**Pseudomonas aeruginosa Alginate biosynthesis transcriptional regulatory protein AlgB (algB)**

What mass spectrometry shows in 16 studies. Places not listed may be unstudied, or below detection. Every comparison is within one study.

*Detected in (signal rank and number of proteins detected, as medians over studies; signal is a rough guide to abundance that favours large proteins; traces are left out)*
- cultured cells (Pseudomonas aeruginosa with Pseudomonas phage WCHPA-P1) | rank 460 of 3400 (1 study)
- cultured cells | rank 800 of 2800 (14 studies, middle half 690 to 1100)
- cultured cells (Pseudomonas aeruginosa with Pseudomonas phage phiKZ) | rank 1300 of 3000 (2 studies, 1200 to 1500)